## pslL Acyltransferase 3 domain-containing protein in Pseudomonas aeruginosa [Q9I1M7]

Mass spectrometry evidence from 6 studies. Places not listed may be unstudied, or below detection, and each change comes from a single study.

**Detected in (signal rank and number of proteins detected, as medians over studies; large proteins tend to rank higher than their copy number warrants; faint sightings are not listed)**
cultured cells (Pseudomonas aeruginosa with Pseudomonas phage WCHPA-P1) | no. 630 of 3400 (1 study)
cultured cells | no. 1700 of 3800 (4 studies, 1000 to 2600)

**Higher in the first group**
Pseudomonas aeruginosa UCBPP-PA14 cells in MOPS minimal medium | 24 h carbon starvation (after nitrogen starvation) vs 48 h nitrogen starvation | 1.7-fold (n=4)

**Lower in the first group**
Pseudomonas aeruginosa UCBPP-PA14 cells in MOPS minimal medium | nutrient-replete growth vs 48 h nitrogen starvation | 2.7-fold (n=4)